**Nulp1, BcDNA.GH11023, Drosophila melanogaster**

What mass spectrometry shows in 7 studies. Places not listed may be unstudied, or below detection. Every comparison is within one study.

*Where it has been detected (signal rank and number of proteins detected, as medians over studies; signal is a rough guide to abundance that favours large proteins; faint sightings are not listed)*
- S2R+ cells — #2200 of 4200 (1 study)
- prepupa — #2900 of 6900 (1 study)
- larva — #2800 of 5100 (2 studies, 2100 to 3400)
- testis — #3400 of 5700 (1 study)

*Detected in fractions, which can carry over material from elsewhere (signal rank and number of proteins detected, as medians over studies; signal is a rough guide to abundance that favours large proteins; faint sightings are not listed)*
- L2-4 cells, final pellet — #420 of 3300 (1 study)

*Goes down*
- POLγ exonuclease-deficient mtDNA mutator vs tamas wild-type control, in fat body of third instar Drosophila melanogaster larvae: 2.5× (n=4)

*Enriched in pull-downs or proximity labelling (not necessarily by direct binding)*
- cytosolic V5-TurboID vs lacZ without TurboID, in NeutrAvidin pull-downs of biotinylated proteins from fat body of Drosophila melanogaster larvae 0 h after wing imaginal disc ablation: 4.4× (n=3)
- formaldehyde crosslinked vs non-crosslinked, in oligo-dT polyA+ RNA pull-downs from Drosophila S2 cells: 7.3× (n=3)